# u2af1 – U2 small nuclear RNA auxiliary factor 1, Xenopus tropicalis [A0A803JX79]

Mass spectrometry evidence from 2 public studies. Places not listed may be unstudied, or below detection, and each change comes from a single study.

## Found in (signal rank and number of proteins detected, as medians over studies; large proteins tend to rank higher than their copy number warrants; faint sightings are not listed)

  embryo — #1100 of 1900 (1 study)
  toe tip — #1400 of 2300 (1 study)
  back skin — #1400 of 2100 (1 study)